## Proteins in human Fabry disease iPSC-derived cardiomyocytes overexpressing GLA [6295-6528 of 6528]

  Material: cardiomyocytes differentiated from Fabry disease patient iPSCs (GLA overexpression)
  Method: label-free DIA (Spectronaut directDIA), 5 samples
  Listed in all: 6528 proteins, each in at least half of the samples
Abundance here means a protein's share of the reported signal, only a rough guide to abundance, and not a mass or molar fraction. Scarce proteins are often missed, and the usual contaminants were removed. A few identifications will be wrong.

  SMARCAL1: 2.4 ppm
  DHX40: 2.4 ppm
  DKK1: 2.4 ppm
  BTBD19: 2.4 ppm
  NGDN: 2.4 ppm
  DROSHA: 2.4 ppm
  AMOTL2: 2.4 ppm
  PACS2: 2.4 ppm
  ABCC10: 2.4 ppm
  ZFP91: 2.4 ppm
  CCNL1: 2.4 ppm
  OCC1: 2.4 ppm
  NBPF26/NBPF14: 2.4 ppm
  CALHM5: 2.4 ppm
  ZNF574: 2.4 ppm
  N4BP2: 2.4 ppm
  NAA16: 2.3 ppm
  AOX1: 2.3 ppm
  ZC3H12C: 2.3 ppm
  RSBN1L: 2.3 ppm
  WNK2: 2.3 ppm
  NDN: 2.3 ppm
  EGFL7: 2.3 ppm
  DOP1B: 2.3 ppm
  PLEKHA6: 2.3 ppm
  ASRGL1: 2.3 ppm
  PTP4A3: 2.3 ppm
  KLHL3: 2.3 ppm
  ASPG: 2.3 ppm
  NYNRIN: 2.2 ppm
  REPIN1: 2.2 ppm
  ATAD2: 2.2 ppm
  KIF4A: 2.2 ppm, seen in 4 of 5
  ZNF451: 2.2 ppm
  CENPF: 2.2 ppm
  RGS12: 2.2 ppm
  SLC7A11: 2.2 ppm
  TRPS1: 2.2 ppm
  TPX2: 2.2 ppm
  COL21A1: 2.2 ppm
  ITPR3: 2.2 ppm
  NSA2: 2.2 ppm
  WNT5B: 2.2 ppm
  SINHCAF: 2.2 ppm
  AURKA: 2.1 ppm
  SLC39A9: 2.1 ppm
  ZBTB10: 2.1 ppm
  CNNM2: 2.1 ppm
  SDC3: 2.1 ppm
  TRH: 2.1 ppm
  POLR1B: 2.1 ppm
  RACGAP1: 2.1 ppm
  AKAP11: 2.1 ppm
  SCAPER: 2.1 ppm
  BLOC1S5: 2.1 ppm
  CMTR2: 2 ppm
  LRRC14B: 2 ppm
  ASAP3: 2 ppm
  DTX3L: 2 ppm
  MED31: 2 ppm
  FAAP100: 2 ppm
  NDUFAF6: 2 ppm
  ECT2: 2 ppm
  KLHDC2: 2 ppm
  BRPF1: 2 ppm
  POLRMT: 2 ppm
  SALL2: 2 ppm
  ZFYVE26: 2 ppm
  LRIF1: 2 ppm
  ADHFE1: 2 ppm
  IFT80: 2 ppm
  MLF1: 2 ppm
  CPXM2: 2 ppm, seen in 3 of 5
  RNF149: 2 ppm
  JAK1: 2 ppm
  APC: 2 ppm
  NAPB: 2 ppm
  KNOP1: 2 ppm
  BMPR2: 2 ppm
  ZNF687: 1.9 ppm
  DOCK11: 1.9 ppm
  ARMC5: 1.9 ppm
  HIP1R: 1.9 ppm
  CINP: 1.9 ppm
  ERCC6L: 1.9 ppm
  MASTL: 1.9 ppm
  PRODH: 1.9 ppm
  UBE3B: 1.9 ppm
  AGTPBP1: 1.9 ppm
  CCNT2: 1.9 ppm
  RRN3: 1.9 ppm
  TUBB1: 1.8 ppm
  IFT122: 1.8 ppm
  CLMN: 1.8 ppm
  NCAPD3: 1.8 ppm
  LAMC3: 1.8 ppm
  PEX16: 1.8 ppm
  PRDM11: 1.8 ppm
  TOP3A: 1.8 ppm
  METTL15: 1.8 ppm
  SLC25A17: 1.8 ppm
  TASOR: 1.8 ppm
  TNNC2: 1.8 ppm, seen in 4 of 5
  ELP4: 1.8 ppm
  RIPOR2: 1.7 ppm
  SMC6: 1.7 ppm
  IRF6: 1.7 ppm
  RLF: 1.7 ppm
  VPS13A: 1.7 ppm
  FOXP4: 1.7 ppm
  CHTF18: 1.7 ppm
  NUF2: 1.7 ppm, seen in 4 of 5
  THADA: 1.7 ppm
  LDHD: 1.7 ppm
  SENP8: 1.7 ppm
  BRD7: 1.7 ppm
  MYO9A: 1.7 ppm
  USP32: 1.7 ppm
  WDHD1: 1.7 ppm
  DOP1A: 1.7 ppm
  KDM6A: 1.7 ppm
  RFX5: 1.7 ppm
  SLC30A1: 1.7 ppm
  SRL: 1.6 ppm
  ZCCHC24: 1.6 ppm
  ADAM19: 1.6 ppm
  THAP12: 1.6 ppm
  TECRL: 1.6 ppm
  FBXO6: 1.6 ppm
  BOD1L1: 1.5 ppm
  EEF1AKMT2: 1.5 ppm, seen in 3 of 5
  PAG1: 1.5 ppm
  RIGI: 1.5 ppm
  VPS54: 1.5 ppm
  DLG5: 1.5 ppm
  MYO10: 1.5 ppm
  MNAT1: 1.5 ppm
  TMEM38A: 1.4 ppm
  PITPNM2: 1.4 ppm
  LTBP2: 1.4 ppm
  CPNE8: 1.4 ppm
  CHST3: 1.4 ppm
  DYNC2H1: 1.4 ppm
  ERBB4: 1.4 ppm
  IFT57: 1.3 ppm
  UGT3A2: 1.3 ppm
  ROGDI: 1.3 ppm
  NPRL2: 1.3 ppm
  ATAD2B: 1.3 ppm
  HPS3: 1.3 ppm
  KIF20A: 1.3 ppm
  SETX: 1.3 ppm
  ABHD14A: 1.3 ppm
  PLAU: 1.3 ppm
  ACP6: 1.2 ppm
  CDK18: 1.2 ppm
  INPP5B: 1.2 ppm
  USP16: 1.2 ppm
  NTAN1: 1.2 ppm
  CABIN1: 1.2 ppm
  BUB1B: 1.2 ppm
  ZNF618: 1.2 ppm
  KIF14: 1.2 ppm
  LIPT2: 1.1 ppm
  APOBEC3D: 1.1 ppm, seen in 3 of 5
  ARHGAP21: 1.1 ppm
  BTBD9: 1.1 ppm
  MAX: 1.1 ppm
  CCNDBP1: 1.1 ppm, seen in 4 of 5
  CYLD: 1.1 ppm
  EP300: 1.1 ppm
  BLTP1: 1.1 ppm
  VRTN: 1.1 ppm, seen in 3 of 5
  MEGF8: 1.1 ppm
  LRRC28: 1.1 ppm
  AKAP6: 1.1 ppm
  CDIN1: 1.1 ppm
  MIDEAS: 1.1 ppm
  MEN1: 1.1 ppm
  ZC3H13: 1.1 ppm
  RREB1: 1 ppm
  RFXANK: 1 ppm
  LPL: 1 ppm, seen in 3 of 5
  FRMD4B: 0.96 ppm
  MTERF2: 0.96 ppm
  SDCCAG8: 0.93 ppm
  RASA2: 0.91 ppm
  AXIN1: 0.91 ppm
  TUBGCP5: 0.91 ppm
  FANCD2: 0.9 ppm
  KMT2D: 0.89 ppm
  NCCRP1: 0.88 ppm
  ADCY7: 0.87 ppm
  EFEMP1: 0.83 ppm
  CFAP410: 0.82 ppm
  TRIM71: 0.82 ppm, seen in 4 of 5
  NTN4: 0.8 ppm
  FAM83H: 0.8 ppm
  ADGRL3: 0.78 ppm
  PTAR1: 0.76 ppm
  PRSS35: 0.75 ppm, seen in 4 of 5
  ATR: 0.73 ppm
  FAM76B: 0.72 ppm
  PPFIA4: 0.68 ppm
  KDM3A: 0.65 ppm
  KMT2A: 0.65 ppm
  RANBP10: 0.64 ppm
  STEAP3: 0.63 ppm
  ACP3: 0.62 ppm
  DIAPH3: 0.62 ppm
  SLC25A16: 0.61 ppm
  STK16: 0.61 ppm
  NOM1: 0.61 ppm
  BUB1: 0.61 ppm
  CMYA5: 0.59 ppm
  ZNF654: 0.59 ppm
  CLUAP1: 0.55 ppm
  PMS2: 0.5 ppm
  LFNG: 0.48 ppm, seen in 4 of 5
  UGT8: 0.42 ppm
  SMPD2: 0.38 ppm, seen in 4 of 5
  ZNF548: 0.38 ppm
  F10: 0.34 ppm, seen in 4 of 5
  ZNF771: 0.33 ppm
  ARID4B: 0.33 ppm
  TRPM7: 0.32 ppm
  ZFY: 0.24 ppm
  TNNT3: 0.18 ppm, seen in 3 of 5
  ZNF33A: 0.16 ppm
  CHD3: 0.15 ppm
  ZNF417: 0.15 ppm
  GZF1: 0.13 ppm
  HMGN2: 0.092 ppm
  POLR3E: 0.0099 ppm, seen in 3 of 5